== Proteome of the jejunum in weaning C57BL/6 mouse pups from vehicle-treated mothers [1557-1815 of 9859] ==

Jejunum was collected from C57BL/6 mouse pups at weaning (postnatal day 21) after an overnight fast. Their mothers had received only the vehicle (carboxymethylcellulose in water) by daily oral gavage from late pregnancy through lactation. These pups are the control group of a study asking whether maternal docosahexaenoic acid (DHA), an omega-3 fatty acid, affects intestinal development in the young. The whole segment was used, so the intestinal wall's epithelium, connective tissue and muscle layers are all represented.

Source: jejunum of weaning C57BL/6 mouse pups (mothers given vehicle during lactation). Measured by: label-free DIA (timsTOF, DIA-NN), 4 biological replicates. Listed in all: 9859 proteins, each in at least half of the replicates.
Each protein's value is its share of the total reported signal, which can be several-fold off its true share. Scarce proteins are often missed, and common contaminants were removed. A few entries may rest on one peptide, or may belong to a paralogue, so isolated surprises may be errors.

Gene	Name	Share (%)	Detected in
Fbln1	Fibulin-1	0.012	4/4
Arf6	ADP-ribosylation factor 6	0.012	4/4
Heph	Hephaestin	0.012	4/4
Uap1	UDP-N-acetylhexosamine pyrophosphorylase	0.012	4/4
Fam98b	Protein FAM98B	0.012	4/4
Psmb7	Proteasome subunit beta type-7	0.012	4/4
Naga	Alpha-N-acetylgalactosaminidase	0.012	4/4
Slc43a2	Large neutral amino acids transporter small subunit 4	0.012	4/4
Stoml2	Stomatin-like protein 2, mitochondrial	0.012	4/4
Tmed2	Transmembrane emp24 domain-containing protein 2	0.012	4/4
Exoc3l4	Exocyst complex component 3-like protein 4	0.012	4/4
Cyfip1	Cytoplasmic FMR1-interacting protein 1	0.012	4/4
Afg3l2	Mitochondrial inner membrane m-AAA protease component AFG3L2	0.012	4/4
Eml5	Echinoderm microtubule-associated protein-like 5	0.012	3/4
Pygb	Glycogen phosphorylase, brain form	0.012	4/4
Mars1	Methionine--tRNA ligase, cytoplasmic	0.012	4/4
Ubfd1	Ubiquitin domain-containing protein UBFD1	0.012	4/4
Atp1b3	Sodium/potassium-transporting ATPase subunit beta-3	0.012	4/4
Pcmt1	Protein-L-isoaspartate(D-aspartate) O-methyltransferase	0.012	4/4
Nolc1	Nucleolar and coiled-body phosphoprotein 1	0.012	4/4
Ncam1	Neural cell adhesion molecule 1	0.012	4/4
Ipo4	Importin-4	0.012	4/4
Gstt2	Glutathione S-transferase theta-2	0.012	4/4
Ndufb9	NADH dehydrogenase [ubiquinone] 1 beta subcomplex subunit 9	0.012	4/4
Ifih1	Interferon-induced helicase C domain-containing protein 1	0.012	4/4
Myadm	Myeloid-associated differentiation marker	0.012	4/4
Atp6v0d1	V-type proton ATPase subunit d 1	0.012	4/4
Patj	InaD-like protein	0.012	4/4
Ckm	Creatine kinase M-type	0.012	4/4
Iars2	Isoleucine--tRNA ligase, mitochondrial	0.012	4/4
Acad11	Acyl-CoA dehydrogenase family member 11	0.012	4/4
Hnrnpdl	Heterogeneous nuclear ribonucleoprotein D-like	0.012	4/4
Ctnnbl1	Beta-catenin-like protein 1	0.012	4/4
Hsd17b12	Very-long-chain 3-oxoacyl-CoA reductase	0.012	4/4
Dctn6	Dynactin subunit 6	0.012	4/4
Nsun2	RNA cytosine C(5)-methyltransferase NSUN2	0.012	4/4
Dpy30	Protein dpy-30 homolog	0.012	4/4
Dnajc8	DnaJ homolog subfamily C member 8	0.012	4/4
Mtx1	Metaxin-1	0.012	4/4
Ddx19a	ATP-dependent RNA helicase DDX19A	0.012	4/4
Slc25a15	Mitochondrial ornithine transporter 1	0.012	4/4
Mogat2	2-acylglycerol O-acyltransferase 2	0.012	4/4
Defa30	Defensin, alpha, 30	0.012	4/4
Ccar1	Cell division cycle and apoptosis regulator protein 1	0.012	4/4
Sardh	Sarcosine dehydrogenase, mitochondrial	0.012	4/4
Cd44	CD44 antigen	0.012	4/4
Abcb1a	ATP-dependent translocase ABCB1	0.012	4/4
Bst2	Bone marrow stromal antigen 2	0.012	4/4
Ap1s1	AP-1 complex subunit sigma-1A	0.012	4/4
Rpl39	Large ribosomal subunit protein eL39	0.012	4/4
Lin7c	Protein lin-7 homolog C	0.012	4/4
Mrpl43	Large ribosomal subunit protein mL43	0.012	4/4
Ptgr2	Prostaglandin reductase 2	0.012	4/4
Xpo1	Exportin-1	0.012	4/4
Ddx60	DExD/H box helicase 60	0.012	4/4
Arfip1	Arfaptin-1	0.012	4/4
Pin4	Peptidyl-prolyl cis-trans isomerase NIMA-interacting 4	0.011	4/4
Clic4	Chloride intracellular channel protein 4	0.011	4/4
Ces1c	Carboxylesterase 1C	0.011	4/4
Dnajc3	DnaJ homolog subfamily C member 3	0.011	4/4
Diaph1	Protein diaphanous homolog 1	0.011	4/4
Eif1	Eukaryotic translation initiation factor 1	0.011	4/4
Epb41l2	Band 4.1-like protein 2	0.011	4/4
Add1	Alpha-adducin	0.011	4/4
Rmdn3	Regulator of microtubule dynamics protein 3	0.011	4/4
Dnm1	Dynamin-1	0.011	4/4
Cad	Multifunctional protein CAD	0.011	4/4
Sugt1	Protein SGT1 homolog	0.011	4/4
Ppm1a	Protein phosphatase 1A	0.011	4/4
Ass1	Argininosuccinate synthase	0.011	4/4
Ggt1	Glutathione hydrolase 1 proenzyme	0.011	4/4
Cspg4	Chondroitin sulfate proteoglycan 4	0.011	4/4
Mtatp8	ATP synthase F(0) complex subunit 8	0.011	4/4
Lsm8	U6 snRNA-associated Sm-like protein LSm8	0.011	4/4
Tinagl1	Tubulointerstitial nephritis antigen-like	0.011	4/4
Ccdc71	Coiled-coil domain-containing protein 71	0.011	4/4
Pxn	Paxillin	0.011	4/4
Ccar2	Cell cycle and apoptosis regulator protein 2	0.011	4/4
Parp1	Poly [ADP-ribose] polymerase 1	0.011	4/4
Eef1e1	Eukaryotic translation elongation factor 1 epsilon-1	0.011	4/4
Ifit3	Interferon-induced protein with tetratricopeptide repeats 3	0.011	4/4
Src	Proto-oncogene tyrosine-protein kinase Src	0.011	4/4
Smad2	Mothers against decapentaplegic homolog 2	0.011	4/4
Rabif	Guanine nucleotide exchange factor MSS4	0.011	4/4
Sdf2l1	Stromal cell-derived factor 2-like protein 1	0.011	4/4
Picalm	Phosphatidylinositol-binding clathrin assembly protein	0.011	4/4
Ap1g1	AP-1 complex subunit gamma-1	0.011	4/4
Acss1	Acetyl-coenzyme A synthetase 2-like, mitochondrial	0.011	4/4
Gmppa	Mannose-1-phosphate guanylyltransferase regulatory subunit alpha	0.011	4/4
Trmt112	Multifunctional methyltransferase subunit TRM112-like protein	0.011	4/4
Asl	Argininosuccinate lyase	0.011	4/4
Nop2	28S rRNA (cytosine-C(5))-methyltransferase	0.011	4/4
Pdcd5	Programmed cell death protein 5	0.011	4/4
Treh	Trehalase	0.011	4/4
Col4a2	Collagen alpha-2(IV) chain	0.011	4/4
Gdpd1	Lysophospholipase D GDPD1	0.011	4/4
Cnot1	CCR4-NOT transcription complex subunit 1	0.011	4/4
Cops7a	COP9 signalosome complex subunit 7a	0.011	4/4
Spcs1	Signal peptidase complex subunit 1	0.011	4/4
Tpr	Nucleoprotein TPR	0.011	4/4
Clip2	CAP-Gly domain-containing linker protein 2	0.011	4/4
Cavin3	Caveolae-associated protein 3	0.011	4/4
Gcat	2-amino-3-ketobutyrate coenzyme A ligase, mitochondrial	0.011	4/4
Kpna2	Importin subunit alpha-1	0.011	4/4
Mrpl41	Large ribosomal subunit protein mL41	0.011	4/4
Ldhb	L-lactate dehydrogenase B chain	0.011	4/4
Erlin2	Erlin-2	0.011	4/4
Sh3gl1	Endophilin-A2	0.011	4/4
Ubqln1	Ubiquilin-1	0.011	4/4
Mrpl39	Large ribosomal subunit protein mL39	0.011	4/4
Cep63	Centrosomal protein of 63 kDa	0.011	4/4
Mettl26	Methyltransferase-like 26	0.011	4/4
Eif1a	Eukaryotic translation initiation factor 1A	0.011	4/4
Lmod1	Leiomodin-1	0.011	4/4
Ptcd3	Small ribosomal subunit protein mS39	0.011	4/4
Sec63	Translocation protein SEC63 homolog	0.011	4/4
Myh10	Myosin-10	0.011	4/4
Flii	Protein flightless-1 homolog	0.011	4/4
Mrps5	Small ribosomal subunit protein uS5m	0.011	4/4
Snrpa	U1 small nuclear ribonucleoprotein A	0.011	4/4
Scg2	Secretogranin-2	0.011	4/4
Hip1r	Huntingtin-interacting protein 1-related protein	0.011	4/4
Nutf2	Nuclear transport factor 2	0.011	4/4
Lct	Lactase/phlorizin hydrolase	0.011	4/4
Acot11	Acyl-coenzyme A thioesterase 11	0.011	4/4
Rer1	Protein RER1	0.011	4/4
Cnnm4	Metal transporter CNNM4	0.011	4/4
Nit1	Deaminated glutathione amidase	0.011	4/4
Gfus	GDP-L-fucose synthase	0.011	4/4
Itgb3	Integrin beta-3	0.011	4/4
Ykt6	Synaptobrevin homolog YKT6	0.011	4/4
Mt1	Metallothionein-1	0.011	4/4
Esyt1	Extended synaptotagmin-1	0.011	4/4
Ldlr	Low-density lipoprotein receptor	0.011	4/4
Mylk2	Myosin light chain kinase 2, skeletal/cardiac muscle	0.011	4/4
Dtx3l	E3 ubiquitin-protein ligase DTX3L	0.011	4/4
Ttll12	Tubulin--tyrosine ligase-like protein 12	0.011	4/4
Tfam	Transcription factor A, mitochondrial	0.011	4/4
Dhx58	ATP-dependent RNA helicase DHX58	0.011	4/4
Bche	Cholinesterase	0.011	4/4
Lad1	Ladinin-1	0.011	4/4
Srp9	Signal recognition particle 9 kDa protein	0.011	4/4
Arl8b	ADP-ribosylation factor-like protein 8B	0.011	4/4
Tns1	Tensin-1	0.011	4/4
Atp2b4	Plasma membrane calcium-transporting ATPase 4	0.011	4/4
Cela3b	Chymotrypsin-like elastase family member 3B	0.011	4/4
Emilin1	EMILIN-1	0.011	4/4
Nckap1	Nck-associated protein 1	0.011	4/4
Slc1a5	Neutral amino acid transporter B(0)	0.011	4/4
Scrib	Protein scribble homolog	0.011	4/4
Col2a1	Collagen alpha-1(II) chain	0.011	4/4
Myo18a	Unconventional myosin-XVIIIa	0.011	4/4
Dpp4	Dipeptidyl peptidase 4	0.011	4/4
Glrx5	Glutaredoxin-related protein 5, mitochondrial	0.011	4/4
Ceacam1	Cell adhesion molecule CEACAM1	0.011	4/4
Sf1	Splicing factor 1	0.011	4/4
Rad50	DNA repair protein RAD50	0.011	4/4
Pfdn6	Prefoldin subunit 6	0.011	4/4
Phpt1	14 kDa phosphohistidine phosphatase	0.011	4/4
Coro7	Coronin-7	0.011	4/4
Cyp2d26	Cytochrome P450 2D26	0.011	4/4
Hmga1	High mobility group protein HMG-I/HMG-Y	0.011	4/4
Col15a1	Collagen alpha-1(XV) chain	0.011	4/4
Cpne1	Copine-1	0.011	4/4
Czib	CXXC motif containing zinc binding protein	0.011	4/4
Lrp1	Prolow-density lipoprotein receptor-related protein 1	0.011	4/4
Nucb2	Nucleobindin-2	0.011	4/4
Eif2b4	Translation initiation factor eIF2B subunit delta	0.011	4/4
Psmd8	26S proteasome non-ATPase regulatory subunit 8	0.011	4/4
Ppih	Peptidyl-prolyl cis-trans isomerase H	0.011	4/4
Cp	Ceruloplasmin	0.01	4/4
Prmt5	Protein arginine N-methyltransferase 5	0.01	4/4
Scfd1	Sec1 family domain-containing protein 1	0.01	4/4
Coq7	NADPH-dependent 3-demethoxyubiquinone 3-hydroxylase, mitochondrial	0.01	4/4
Tmem205	Transmembrane protein 205	0.01	4/4
Fkbp3	Peptidyl-prolyl cis-trans isomerase FKBP3	0.01	4/4
Stk24	Serine/threonine-protein kinase 24	0.01	4/4
Ppp2r5d	Serine/threonine-protein phosphatase 2A 56 kDa regulatory subunit	0.01	4/4
Fip1l1	Pre-mRNA 3'-end-processing factor FIP1	0.01	4/4
Exosc4	Exosome complex component RRP41	0.01	4/4
Ubtf	Nucleolar transcription factor 1	0.01	4/4
Apool	MICOS complex subunit Mic27	0.01	4/4
Il18	Interleukin-18	0.01	4/4
Gphn	Gephyrin	0.01	4/4
Sult6b2	Sulfotransferase	0.01	4/4
Mix23	Protein MIX23	0.01	4/4
Snw1	SNW domain-containing protein 1	0.01	4/4
Ugt1a1	UDP-glucuronosyltransferase 1A1	0.01	4/4
Pdzk1	Na(+)/H(+) exchange regulatory cofactor NHE-RF3	0.01	4/4
S100a9	Protein S100-A9	0.01	4/4
Ostf1	Osteoclast-stimulating factor 1	0.01	4/4
Abcb7	Iron-sulfur clusters transporter ABCB7, mitochondrial	0.01	4/4
Mtpn	Myotrophin	0.01	4/4
Mrps23	Small ribosomal subunit protein mS23	0.01	4/4
Mpdu1	Mannose-P-dolichol utilization defect 1 protein	0.01	4/4
Ilf2	Interleukin enhancer-binding factor 2	0.01	4/4
Pitrm1	Presequence protease, mitochondrial	0.01	4/4
Cyp2j6	Cytochrome P450 2J6	0.01	4/4
Prkar2a	cAMP-dependent protein kinase type II-alpha regulatory subunit	0.01	4/4
Basp1	Brain acid soluble protein 1	0.01	4/4
Hibadh	3-hydroxyisobutyrate dehydrogenase, mitochondrial	0.01	4/4
Itga3	Integrin alpha-3	0.01	4/4
Slc25a45	Solute carrier family 25 member 45	0.01	4/4
Tppp3	Tubulin polymerization-promoting protein family member 3	0.01	4/4
Ggt5	Glutathione hydrolase 5 proenzyme	0.01	4/4
Ndufa5	NADH dehydrogenase [ubiquinone] 1 alpha subcomplex subunit 5	0.01	4/4
Urod	Uroporphyrinogen decarboxylase	0.01	4/4
Umps	Uridine 5'-monophosphate synthase	0.01	4/4
Usp15	Ubiquitin carboxyl-terminal hydrolase 15	0.01	4/4
Pacsin2	Protein kinase C and casein kinase substrate in neurons protein 2	0.01	4/4
Prkar2b	cAMP-dependent protein kinase type II-beta regulatory subunit	0.01	4/4
Vrk1	Serine/threonine-protein kinase VRK1	0.01	4/4
Rab35	Ras-related protein Rab-35	0.01	4/4
Rab8a	Ras-related protein Rab-8A	0.01	4/4
Gak	Cyclin-G-associated kinase	0.01	4/4
Cgn	Cingulin	0.01	4/4
Pdzd11	PDZ domain-containing protein 11	0.01	4/4
Atad1	Outer mitochondrial transmembrane helix translocase	0.01	4/4
Ppp1cc	Serine/threonine-protein phosphatase PP1-gamma catalytic subunit	0.01	4/4
Nmt1	Glycylpeptide N-tetradecanoyltransferase 1	0.01	4/4
Metap1	Methionine aminopeptidase 1	0.01	4/4
Stmn2	Stathmin-2	0.01	4/4
Sult1d1	Sulfotransferase 1 family member D1	0.01	4/4
Apoe	Apolipoprotein E	0.01	4/4
Nrdc	Nardilysin	0.01	4/4
F11r	Junctional adhesion molecule A	0.01	4/4
Ldb3	LIM domain-binding protein 3	0.01	4/4
Fgb	Fibrinogen beta chain	0.01	4/4
Ptgr3	Prostaglandin reductase-3	0.01	4/4
Hagh	Hydroxyacylglutathione hydrolase, mitochondrial	0.01	4/4
Crk	Adapter molecule crk	0.01	4/4
Mrps7	Small ribosomal subunit protein uS7m	0.01	4/4
Sap18	Histone deacetylase complex subunit SAP18	0.01	4/4
Asph	Aspartyl/asparaginyl beta-hydroxylase	0.01	4/4
Eif4b	Eukaryotic translation initiation factor 4B	0.01	4/4
Ddi2	Protein DDI1 homolog 2	0.0099	4/4
Pdhx	Pyruvate dehydrogenase protein X component, mitochondrial	0.0099	4/4
Mt2	Metallothionein-2	0.0099	4/4
Srprb	Signal recognition particle receptor subunit beta	0.0099	4/4
Rfk	Riboflavin kinase	0.0099	4/4
Ddx23	Probable ATP-dependent RNA helicase DDX23	0.0099	4/4
Gnao1	Guanine nucleotide-binding protein G(o) subunit alpha	0.0099	4/4
Rbm14	RNA-binding protein 14	0.0099	4/4
Ranbp2	E3 SUMO-protein ligase RanBP2	0.0099	4/4
Lrba	Lipopolysaccharide-responsive and beige-like anchor protein	0.0098	4/4
Mtx2	Metaxin-2	0.0098	4/4
Tiprl	TIP41-like protein	0.0098	4/4
Pspc1	Paraspeckle component 1	0.0098	4/4
Itpa	Inosine triphosphate pyrophosphatase	0.0098	4/4
Agmat	Guanidino acid hydrolase, mitochondrial	0.0098	4/4
Pmpcb	Mitochondrial-processing peptidase subunit beta	0.0098	4/4
Cdc5l	Cell division cycle 5-like protein	0.0098	4/4
Bpgm	Bisphosphoglycerate mutase	0.0098	4/4
Aimp2	Aminoacyl tRNA synthase complex-interacting multifunctional protein 2	0.0097	4/4
Bclaf1	Bcl-2-associated transcription factor 1	0.0097	4/4
Ifit1bl1	Interferon induced protein with tetratricpeptide repeats 1B like 1	0.0097	4/4
Hat1	Histone acetyltransferase type B catalytic subunit	0.0097	4/4
Tmem33	Transmembrane protein 33	0.0097	4/4
Igf2bp2	Insulin-like growth factor 2 mRNA-binding protein 2	0.0097	4/4